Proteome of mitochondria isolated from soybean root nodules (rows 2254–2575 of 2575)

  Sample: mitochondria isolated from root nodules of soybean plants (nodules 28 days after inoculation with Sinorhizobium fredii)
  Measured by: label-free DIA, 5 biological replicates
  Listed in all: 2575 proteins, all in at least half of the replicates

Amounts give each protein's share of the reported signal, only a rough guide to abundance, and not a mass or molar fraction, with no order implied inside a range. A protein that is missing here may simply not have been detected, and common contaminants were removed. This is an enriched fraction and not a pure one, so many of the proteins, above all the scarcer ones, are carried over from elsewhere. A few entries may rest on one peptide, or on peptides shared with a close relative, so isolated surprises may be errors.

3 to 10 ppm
gene,name,matched species
AAE3,Oxalate--CoA ligase,Arabidopsis thaliana
ABCF4,ABC transporter F family member 4,Arabidopsis thaliana
ABCG3,ABC transporter G family member 3,Arabidopsis thaliana
ABCI11,"ABC transporter I family member 11, chloroplastic",Arabidopsis thaliana
ABH1,Nuclear cap-binding protein subunit 1,Arabidopsis thaliana
ACBP1,Acyl-CoA-binding domain-containing protein 1,Arabidopsis thaliana
AHK4,Histidine kinase 4,Arabidopsis thaliana
AIP1-2,Actin-interacting protein 1-2,Arabidopsis thaliana
AIR9,187-kDa microtubule-associated protein AIR9,Arabidopsis thaliana
AKN,"Adenylyl-sulfate kinase, chloroplastic",Catharanthus roseus
ALDH2C4,Aldehyde dehydrogenase family 2 member C4,Arabidopsis thaliana
ALG11,"GDP-Man:Man(3)GlcNAc(2)-PP-Dol alpha-1,2-mannosyltransferase",Arabidopsis thaliana
ALS3,Protein ALUMINUM SENSITIVE 3,Arabidopsis thaliana
AMC3,Metacaspase-3,Arabidopsis thaliana
AMC4,Metacaspase-4,Arabidopsis thaliana
AP1M2,AP-1 complex subunit mu-2,Arabidopsis thaliana
AP4M,AP-4 complex subunit mu,Arabidopsis thaliana
APY2,Apyrase 2,Arabidopsis thaliana
ARA1,L-arabinokinase,Arabidopsis thaliana
ARF2-B,ADP-ribosylation factor 2-B,Arabidopsis thaliana
ARF7,Auxin response factor 7,Arabidopsis thaliana
ARP,"DNA-(apurinic or apyrimidinic site) endonuclease, chloroplastic",Arabidopsis thaliana
ASP1,Aspartic proteinase Asp1,Oryza sativa
At1g06710,"Pentatricopeptide repeat-containing protein At1g06710, mitochondrial",Arabidopsis thaliana
At1g31850,Probable methyltransferase PMT20,Arabidopsis thaliana
At1g75140,Uncharacterized membrane protein At1g75140,Arabidopsis thaliana
At1g77220,Protein LAZ1 homolog 1,Arabidopsis thaliana
At1g79540,Pentatricopeptide repeat-containing protein At1g79540,Arabidopsis thaliana
At2g01600,Putative clathrin assembly protein At2g01600,Arabidopsis thaliana
At2g16880,Pentatricopeptide repeat-containing protein At2g16880,Arabidopsis thaliana
At2g20490,H/ACA ribonucleoprotein complex subunit 3-like protein,Arabidopsis thaliana
At2g24330,Uncharacterized protein At2g24330,Arabidopsis thaliana
At2g48020,Sugar transporter ERD6-like 7,Arabidopsis thaliana
At3g05950,Germin-like protein subfamily 1 member 7,Arabidopsis thaliana
At3g12180,Protein cornichon homolog 1,Arabidopsis thaliana
At3g15140,Uncharacterized exonuclease domain-containing protein At3g15140,Arabidopsis thaliana
At3g23620,Ribosome production factor 2 homolog,Arabidopsis thaliana
At3g26560,Probable pre-mRNA-splicing factor ATP-dependent RNA helicase DEAH5,Arabidopsis thaliana
At3g47200,UPF0481 protein At3g47200,Arabidopsis thaliana
At3g47420,Putative glycerol-3-phosphate transporter 1,Arabidopsis thaliana
At4g07390,Mannose-P-dolichol utilization defect 1 protein homolog 2,Arabidopsis thaliana
At4g14360,Probable methyltransferase PMT3,Arabidopsis thaliana
At4g16820,"Phospholipase A1-Ibeta2, chloroplastic",Arabidopsis thaliana
At4g17830,Acetylornithine deacetylase,Arabidopsis thaliana
At4g18030,Probable methyltransferase PMT14,Arabidopsis thaliana
At4g18375,KH domain-containing protein At4g18375,Arabidopsis thaliana
At4g18975,"Pentatricopeptide repeat-containing protein At4g18975, chloroplastic",Arabidopsis thaliana
At4g22300,Probable carboxylesterase SOBER1-like,Arabidopsis thaliana
At4g31010,"CRS2-associated factor 1, mitochondrial",Arabidopsis thaliana
At5g08310,"Putative pentatricopeptide repeat-containing protein At5g08310, mitochondrial",Arabidopsis thaliana
At5g16450,Putative 4-hydroxy-4-methyl-2-oxoglutarate aldolase 2,Arabidopsis thaliana
At5g47360,Pentatricopeptide repeat-containing protein At5g47360,Arabidopsis thaliana
At5g49770,Probable leucine-rich repeat receptor-like protein kinase At5g49770,Arabidopsis thaliana
B'BETA,Serine/threonine protein phosphatase 2A 57 kDa regulatory subunit B' beta isoform,Arabidopsis thaliana
BEN1,Protein BRI1-5 ENHANCED 1,Arabidopsis thaliana
BGLU18,Beta-glucosidase 18,Oryza sativa
BIG2,Brefeldin A-inhibited guanine nucleotide-exchange protein 2,Arabidopsis thaliana
BSK3,Probable serine/threonine-protein kinase BSK3,Oryza sativa
BSL3,Serine/threonine-protein phosphatase BSL3,Arabidopsis thaliana
BTR1,Protein BTR1,Arabidopsis thaliana
CBBY,CBBY-like protein,Arabidopsis thaliana
CCR4-4,Carbon catabolite repressor protein 4 homolog 4,Arabidopsis thaliana
CDC2,Cell division control protein 2 homolog,Vigna aconitifolia
CEL1,Endoglucanase 8,Arabidopsis thaliana
CFIS2,Pre-mRNA cleavage factor Im 25 kDa subunit 2,Arabidopsis thaliana
CHLD,"Magnesium-chelatase subunit ChlD, chloroplastic",Pisum sativum
CIP7,COP1-interacting protein 7,Arabidopsis thaliana
CNR2,Cell number regulator 2,Zea mays
COBL7,COBRA-like protein 7,Arabidopsis thaliana
CSI3,Protein CELLULOSE SYNTHASE INTERACTIVE 3,Arabidopsis thaliana
CSP3,Cold shock domain-containing protein 3,Arabidopsis thaliana
CUTA,"Protein CutA, chloroplastic",Arabidopsis thaliana
CXE1,Carboxylesterase 1,Actinidia eriantha
DDB1,DNA damage-binding protein 1,Solanum lycopersicum
DTX29,Protein DETOXIFICATION 29,Arabidopsis thaliana
EPSIN1,Clathrin interactor EPSIN 1,Arabidopsis thaliana
ERD2,ER lumen protein-retaining receptor,Petunia hybrida
ERDJ3B,DnaJ protein ERDJ3B,Arabidopsis thaliana
ERDJ3B,DnaJ protein ERDJ3B,Oryza sativa
ERG,GTP-binding protein ERG,Arabidopsis thaliana
EXO70A1,Exocyst complex component EXO70A1,Arabidopsis thaliana
EXT2,Extensin-2,Arabidopsis thaliana
FAH1,Dihydroceramide fatty acyl 2-hydroxylase FAH1,Arabidopsis thaliana
FLK,Flowering locus K homology domain,Arabidopsis thaliana
FLXL1,Protein FLX-like 1,Arabidopsis thaliana
GGH2,Gamma-glutamyl hydrolase 2,Arabidopsis thaliana
GIP1,GBF-interacting protein 1,Arabidopsis thaliana
GIP1L,GBF-interacting protein 1-like,Arabidopsis thaliana
GLYR1,Glyoxylate/succinic semialdehyde reductase 1,Arabidopsis thaliana
GN,ARF guanine-nucleotide exchange factor GNOM,Arabidopsis thaliana
GP1,Vegetative cell wall protein gp1,Chlamydomonas reinhardtii
GPAT6,Glycerol-3-phosphate 2-O-acyltransferase 6,Arabidopsis thaliana
GSVIVT00026920001,Probable polygalacturonase,Vitis vinifera
GUN1,"Pentatricopeptide repeat-containing protein GUN1, chloroplastic",Arabidopsis thaliana
HCAR,"7-hydroxymethyl chlorophyll a reductase, chloroplastic",Arabidopsis thaliana
HCF164,"Thioredoxin-like protein HCF164, chloroplastic",Arabidopsis thaliana
HDT1,Histone deacetylase HDT1,Glycine max
HINT1,Adenylylsulfatase HINT1,Arabidopsis thaliana
HISN3,"1-(5-phosphoribosyl)-5-[(5-phosphoribosylamino)methylideneamino] imidazole-4-carboxamide isomerase HISN3, chloroplastic",Arabidopsis thaliana
HRD3A,ERAD-associated E3 ubiquitin-protein ligase component HRD3A,Arabidopsis thaliana
HSP18.2,18.2 kDa class I heat shock protein,Medicago sativa
infA,"Translation initiation factor IF-1, chloroplastic",Glycine max
IRE1A,Serine/threonine-protein kinase/endoribonuclease IRE1a,Arabidopsis thaliana
KIN14B,Kinesin-like protein KIN-14B,Arabidopsis thaliana
KIN5D,Kinesin-like protein KIN-5D,Arabidopsis thaliana
KTI1,Kunitz-type trypsin inhibitor KTI1,Glycine max
LAC11,Laccase-11,Arabidopsis thaliana
LARP6B,La-related protein 6B,Arabidopsis thaliana
LKHA4,Leucine aminopeptidase,Oryza sativa
LPAT2,1-acyl-sn-glycerol-3-phosphate acyltransferase 2,Brassica napus
LPEAT1,Lysophospholipid acyltransferase LPEAT1,Arabidopsis thaliana
MAP1D,"Methionine aminopeptidase 1D, chloroplastic/mitochondrial",Arabidopsis thaliana
MDAR4,"Monodehydroascorbate reductase 4, peroxisomal",Arabidopsis thaliana
MFP1,MAR-binding filament-like protein 1,Arabidopsis thaliana
MICU,"Calcium uptake protein, mitochondrial",Arabidopsis thaliana
MINE1,"Cell division topological specificity factor homolog, chloroplastic",Arabidopsis thaliana
MNS3,"Mannosyl-oligosaccharide 1,2-alpha-mannosidase MNS3",Arabidopsis thaliana
MOC1,"Holliday junction resolvase MOC1, chloroplastic",Arabidopsis thaliana
MSH1,"DNA mismatch repair protein MSH1, mitochondrial",Arabidopsis thaliana
MSL2,"Mechanosensitive ion channel protein 2, chloroplastic",Arabidopsis thaliana
MTERF9,"Transcription termination factor MTERF9, chloroplastic",Arabidopsis thaliana
MTK1,Methylthioribose kinase 1,Oryza sativa
N-21,VIT-like transporter 1a,Glycine max
NDR1,Protein NDR1,Arabidopsis thaliana
NET1B,Protein NETWORKED 1B,Arabidopsis thaliana
NHL10,NDR1/HIN1-like protein 10,Arabidopsis thaliana
NLP2,"Deaminated glutathione amidase, chloroplastic/cytosolic",Arabidopsis thaliana
NLP3,"Omega-amidase, chloroplastic",Arabidopsis thaliana
NOP5-2,Probable nucleolar protein 5-2,Arabidopsis thaliana
NPR5,Regulatory protein NPR5,Arabidopsis thaliana
NRPB3,"DNA-directed RNA polymerases II, IV and V subunit 3",Arabidopsis thaliana
NTF2B,Nuclear transport factor 2B,Arabidopsis thaliana
NTRC,NADPH-dependent thioredoxin reductase 3,Arabidopsis thaliana
NUP98A,Nuclear pore complex protein NUP98A,Arabidopsis thaliana
Os01g0270100,Cysteine proteinase inhibitor 12,Oryza sativa
Os02g0460200,Flowering-promoting factor 1-like protein 3,Oryza sativa
Os02g0636300,DEAD-box ATP-dependent RNA helicase 47A,Oryza sativa
Os07g0555200,Eukaryotic translation initiation factor 4G,Oryza sativa
OVA4,"Tryptophan--tRNA ligase, chloroplastic/mitochondrial",Arabidopsis thaliana
OXP1,5-oxoprolinase 1,Arabidopsis thaliana
P08283,Histone H1,Pisum sativum
P26204,Non-cyanogenic beta-glucosidase,Trifolium repens
P32289,Glutamine synthetase nodule isozyme,Vigna aconitifolia
P32811,"Alpha-glucan phosphorylase, H isozyme",Solanum tuberosum
P34105,NADP-dependent malic enzyme,Populus trichocarpa
P49098,Cytochrome b5,Nicotiana tabacum
P49099,"Cytochrome b5, seed isoform",Nicotiana tabacum
P58IPK,DnaJ protein P58IPK homolog,Arabidopsis thaliana
PAO2,Polyamine oxidase 2,Arabidopsis thaliana
PAP1,Probable inactive purple acid phosphatase 1,Arabidopsis thaliana
PAP10,"Probable plastid-lipid-associated protein 10, chloroplastic",Arabidopsis thaliana
PARV12.8,Peptidyl-prolyl cis-trans isomerase Pin1,Digitalis lanata
PBF1,Proteasome subunit beta type-1,Petunia hybrida
PBG1,Proteasome subunit beta type-4,Arabidopsis thaliana
PBL19,Probable serine/threonine-protein kinase PBL19,Arabidopsis thaliana
PCMP-E36,Pentatricopeptide repeat-containing protein At4g21300,Arabidopsis thaliana
PCMP-H12,"Pentatricopeptide repeat-containing protein At1g08070, chloroplastic",Arabidopsis thaliana
PCMP-H32,Putative pentatricopeptide repeat-containing protein At3g23330,Arabidopsis thaliana
PCMP-H74,Pentatricopeptide repeat-containing protein At1g25360,Arabidopsis thaliana
PCMP-H76,Pentatricopeptide repeat-containing protein At3g47530,Arabidopsis thaliana
PCS1,Glutathione gamma-glutamylcysteinyltransferase 1,Lotus japonicus
PDIL1-6,Protein disulfide isomerase-like 1-6,Arabidopsis thaliana
PEX11A,Peroxisomal membrane protein 11A,Arabidopsis thaliana
PEX16,Peroxisome biogenesis protein 16,Arabidopsis thaliana
PEX7,Peroxisome biogenesis protein 7,Arabidopsis thaliana
PHOS34,Universal stress protein PHOS34,Arabidopsis thaliana
POPTRDRAFT_746969,"Arginine biosynthesis bifunctional protein ArgJ, chloroplastic",Populus trichocarpa
PP5,Serine/threonine-protein phosphatase 5,Solanum lycopersicum
PSAG,"Photosystem I reaction center subunit V, chloroplastic",Arabidopsis thaliana
PUMP4,Mitochondrial uncoupling protein 4,Arabidopsis thaliana
Q39547,Cucumisin,Cucumis melo
Q40316,Vestitone reductase,Medicago sativa
QSOX2,Sulfhydryl oxidase 2,Arabidopsis thaliana
RBP45,Polyadenylate-binding protein RBP45,Nicotiana plumbaginifolia
RCCR,"Red chlorophyll catabolite reductase, chloroplastic",Arabidopsis thaliana
RFS6,Probable galactinol--sucrose galactosyltransferase 6,Arabidopsis thaliana
RH38,DEAD-box ATP-dependent RNA helicase 38,Arabidopsis thaliana
RH42,DEAD-box ATP-dependent RNA helicase 42,Arabidopsis thaliana
RH50,DEAD-box ATP-dependent RNA helicase 50,Arabidopsis thaliana
RIC4,CRIB domain-containing protein RIC4,Arabidopsis thaliana
RNC1,"Ribonuclease III domain-containing protein RNC1, chloroplastic",Arabidopsis thaliana
RPL10,Large ribosomal subunit protein uL10c,Nicotiana tabacum
RPM1,Disease resistance protein RPM1,Arabidopsis thaliana
RPN5A,26S proteasome non-ATPase regulatory subunit 12 homolog A,Arabidopsis thaliana
RPN8A,26S proteasome non-ATPase regulatory subunit 7 homolog A,Arabidopsis thaliana
RPP2B,Large ribosomal subunit protein P2y,Arabidopsis thaliana
RPS10,Small ribosomal subunit protein uS10m,Pisum sativum
RPS17,Small ribosomal subunit protein eS17,Solanum lycopersicum
SBT1.3,Subtilisin-like protease SBT1.3,Arabidopsis thaliana
SD25,G-type lectin S-receptor-like serine/threonine-protein kinase SD2-5,Arabidopsis thaliana
SEC24A,Protein transport protein SEC24 A,Arabidopsis thaliana
SKS1,Monocopper oxidase-like protein SKS1,Arabidopsis thaliana
SLY1,SEC1 family transport protein SLY1,Arabidopsis thaliana
SODB,"Superoxide dismutase [Fe], chloroplastic",Glycine max
SP1,E3 ubiquitin-protein ligase SP1,Arabidopsis thaliana
SPL2,E3 ubiquitin-protein ligase SPL2,Arabidopsis thaliana
SPP,"Stromal processing peptidase, chloroplastic",Pisum sativum
SRC2,Protein SRC2,Glycine max
SRK2I,Serine/threonine-protein kinase SRK2I,Arabidopsis thaliana
SRP19,Signal recognition particle 19 kDa protein,Arabidopsis thaliana
SRT2,NAD-dependent protein deacylase SRT2,Arabidopsis thaliana
STY8,Serine/threonine-protein kinase STY8,Arabidopsis thaliana
TBP1,26S proteasome regulatory subunit 6A homolog,Brassica campestris
THO1,THO complex subunit 1,Arabidopsis thaliana
TIC32,"Short-chain dehydrogenase TIC 32, chloroplastic",Arabidopsis thaliana
TMN11,Transmembrane 9 superfamily member 11,Arabidopsis thaliana
TOL7,TOM1-like protein 7,Arabidopsis thaliana
TOL9,TOM1-like protein 9,Arabidopsis thaliana
TOM2A,Tobamovirus multiplication protein 2A,Arabidopsis thaliana
TPPJ,Probable trehalose-phosphate phosphatase J,Arabidopsis thaliana
TUBA6,Tubulin alpha-6 chain,Zea mays
UBA2A,UBP1-associated protein 2A,Arabidopsis thaliana
UBC2,Ubiquitin-conjugating enzyme E2 2,Medicago sativa
UKL4,Uridine kinase-like protein 4,Arabidopsis thaliana
VAC14,Protein VAC14 homolog,Arabidopsis thaliana
VAMP722,Vesicle-associated membrane protein 722,Arabidopsis thaliana
VIP5,Protein RTF1 homolog,Arabidopsis thaliana
VPS53,Vacuolar protein sorting-associated protein 53 A,Arabidopsis thaliana
VSR6,Vacuolar-sorting receptor 6,Arabidopsis thaliana
XYL1,Alpha-xylosidase 1,Arabidopsis thaliana
ZSD1,Zerumbone synthase,Zingiber zerumbet

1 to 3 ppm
gene name,protein name,organism
ABCG5,ABC transporter G family member 5,Arabidopsis thaliana
ACLB-1,ATP-citrate synthase beta chain protein 1,Oryza sativa
AGO2,Protein argonaute 2,Arabidopsis thaliana
AGP9,Classical arabinogalactan protein 9,Arabidopsis thaliana
ALT3,"Acyl-acyl carrier protein thioesterase ATL3, chloroplastic",Arabidopsis thaliana
At1g14780,MACPF domain-containing protein At1g14780,Arabidopsis thaliana
At1g54730,Sugar transporter ERD6-like 5,Arabidopsis thaliana
At2g28450,Zinc finger CCCH domain-containing protein 24,Arabidopsis thaliana
At2g35920,DExH-box ATP-dependent RNA helicase DExH1,Arabidopsis thaliana
At2g41970,Probable protein kinase At2g41970,Arabidopsis thaliana
At2g47060,Probable receptor-like protein kinase At2g47060,Arabidopsis thaliana
At3g03980,"NADPH-dependent aldehyde reductase-like protein, chloroplastic",Arabidopsis thaliana
At3g09060,Pentatricopeptide repeat-containing protein At3g09060,Arabidopsis thaliana
At3g16010,Pentatricopeptide repeat-containing protein At3g16010,Arabidopsis thaliana
At3g19440,"RNA pseudouridine synthase 4, mitochondrial",Arabidopsis thaliana
At3g28040,Probably inactive leucine-rich repeat receptor-like protein kinase At3g28040,Arabidopsis thaliana
At3g57160,Cysteine-rich and transmembrane domain-containing protein B,Arabidopsis thaliana
At4g20740,Pentatricopeptide repeat-containing protein At4g20740,Arabidopsis thaliana
AVPL2,Pyrophosphate-energized membrane proton pump 3,Arabidopsis thaliana
CALS2,Callose synthase 2,Arabidopsis thaliana
CAR4,Protein C2-DOMAIN ABA-RELATED 4,Arabidopsis thaliana
CCAMK,Calcium and calcium/calmodulin-dependent serine/threonine-protein kinase,Lotus japonicus
CHL,Chloroplastic lipocalin,Arabidopsis thaliana
CID11,Polyadenylate-binding protein-interacting protein 11,Arabidopsis thaliana
CKX3,Cytokinin dehydrogenase 3,Arabidopsis thaliana
CRTISO,"Prolycopene isomerase, chloroplastic",Arabidopsis thaliana
CYB561B,Transmembrane ascorbate ferrireductase 2,Arabidopsis thaliana
CYP86B1,Cytochrome P450 86B1,Arabidopsis thaliana
CYP93E1,Beta-amyrin 24-hydroxylase,Glycine max
DALL3,"Phospholipase A1-Igamma2, chloroplastic",Arabidopsis thaliana
DRM1,Dormancy-associated protein 1,Pisum sativum
EHD2,EH domain-containing protein 2,Arabidopsis thaliana
EIF4B2,Eukaryotic translation initiation factor 4B2,Arabidopsis thaliana
FKBP20-2,"Peptidyl-prolyl cis-trans isomerase FKBP20-2, chloroplastic",Arabidopsis thaliana
FUT11,Glycoprotein 3-alpha-L-fucosyltransferase A,Arabidopsis thaliana
GATA24,GATA transcription factor 24,Arabidopsis thaliana
GNTI,"Alpha-1,3-mannosyl-glycoprotein 2-beta-N-acetylglucosaminyltransferase",Arabidopsis thaliana
GOS12,Golgi SNAP receptor complex member 1-2,Arabidopsis thaliana
GPX4,Probable glutathione peroxidase 4,Arabidopsis thaliana
HSP17.5-M,17.5 kDa class I heat shock protein,Glycine max
HT1,Serine/threonine/tyrosine-protein kinase HT1,Arabidopsis thaliana
IKU2,Receptor-like protein kinase HAIKU2,Arabidopsis thaliana
KMS1,Vacuole membrane protein KMS1,Arabidopsis thaliana
LIF2,Heterogeneous nuclear ribonucleoprotein Q,Arabidopsis thaliana
LIP1P,"Lipoyl synthase, chloroplastic",Ricinus communis
LLR18B,Protein LlR18B,Lupinus luteus
MPK3,Mitogen-activated protein kinase 3,Arabidopsis thaliana
MSRB5,Peptide methionine sulfoxide reductase B5,Oryza sativa
NHX7,Sodium/hydrogen exchanger 7,Arabidopsis thaliana
OEP164,"Outer envelope pore protein 16-4, chloroplastic",Arabidopsis thaliana
ORTH2,E3 ubiquitin-protein ligase ORTHRUS 2,Arabidopsis thaliana
Os07g0301200,DEAD-box ATP-dependent RNA helicase 5,Oryza sativa
P17817,Pyrroline-5-carboxylate reductase,Glycine max
P27818,"Acetolactate synthase 1, chloroplastic",Brassica napus
P49310,Glycine-rich RNA-binding protein GRP1A,Sinapis alba
PAP,"Plastid-lipid-associated protein, chloroplastic",Citrus unshiu
PCMP-E50,Pentatricopeptide repeat-containing protein At2g37320,Arabidopsis thaliana
PDR2,Pleiotropic drug resistance protein 2,Nicotiana plumbaginifolia
PEX10,Peroxisome biogenesis factor 10,Arabidopsis thaliana
PEX6,Peroxisomal ATPase PEX6,Arabidopsis thaliana
POT3,Potassium transporter 3,Arabidopsis thaliana
PRA1B3,PRA1 family protein B3,Arabidopsis thaliana
psaA,Photosystem I P700 chlorophyll a apoprotein A1,Glycine max
PTEN2A,"Phosphatidylinositol 3,4,5-trisphosphate 3-phosphatase and protein-tyrosine-phosphatase PTEN2A",Arabidopsis thaliana
PXG4,Probable peroxygenase 4,Arabidopsis thaliana
Q9M5W4,Histone H1,Euphorbia esula
RH46,DEAD-box ATP-dependent RNA helicase 46,Arabidopsis thaliana
RPP2B,Large ribosomal subunit protein P2B,Zea mays
RS41,Serine/arginine-rich splicing factor RS41,Arabidopsis thaliana
SCL30,Serine/arginine-rich SC35-like splicing factor SCL30,Arabidopsis thaliana
SE,Serrate RNA effector molecule,Arabidopsis thaliana
SGR6,Protein SHOOT GRAVITROPISM 6,Arabidopsis thaliana
SNX2B,Sorting nexin 2B,Arabidopsis thaliana
SPHK1,Sphingosine kinase 1,Arabidopsis thaliana
SPT6,Transcription elongation factor SPT6 homolog,Arabidopsis thaliana
STA1,Protein STABILIZED1,Arabidopsis thaliana
SUFE1,"SufE-like protein 1, chloroplastic/mitochondrial",Arabidopsis thaliana
TGAL1,Transcription factor TGAL1,Oryza sativa
TOP3A,DNA topoisomerase 3-alpha,Arabidopsis thaliana
TPC1B,Two pore calcium channel protein 1B,Nicotiana tabacum
TPS5,"Alpha,alpha-trehalose-phosphate synthase [UDP-forming] 5",Arabidopsis thaliana
TRE1,Trehalase,Arabidopsis thaliana
TYRAAT1,"Arogenate dehydrogenase 1, chloroplastic",Arabidopsis thaliana
U2AF65A,Splicing factor U2af large subunit A,Triticum aestivum
UBC7,Ubiquitin-conjugating enzyme E2 7,Arabidopsis thaliana
UBP6,Ubiquitin carboxyl-terminal hydrolase 6,Arabidopsis thaliana
UGD4,UDP-glucose 6-dehydrogenase 4,Oryza sativa
VPS52,Vacuolar protein sorting-associated protein 52 A,Arabidopsis thaliana
VTE4,"Probable tocopherol O-methyltransferase, chloroplastic",Oryza sativa
WDR5A,COMPASS-like H3K4 histone methylase component WDR5A,Arabidopsis thaliana

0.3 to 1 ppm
gene,description,matched species
At1g77405,Pentatricopeptide repeat-containing protein At1g77405,Arabidopsis thaliana
At2g29260,"Tropinone reductase homolog At2g29260, chloroplastic",Arabidopsis thaliana
At5g14770,"Pentatricopeptide repeat-containing protein At5g14770, mitochondrial",Arabidopsis thaliana
At5g14820,"Pentatricopeptide repeat-containing protein At5g14820, mitochondrial",Arabidopsis thaliana
CAMTA4,Calmodulin-binding transcription activator 4,Arabidopsis thaliana
COPZ2,Coatomer subunit zeta-2,Oryza sativa
IWS1,Protein IWS1 homolog 1,Arabidopsis thaliana
MTERF5,"Transcription termination factor MTERF5, chloroplastic",Arabidopsis thaliana
NUP62,Nuclear pore complex protein NUP62,Arabidopsis thaliana
UPF3,Regulator of nonsense transcripts UPF3,Arabidopsis thaliana

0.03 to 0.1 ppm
gene,protein
POSF21,Probable transcription factor PosF21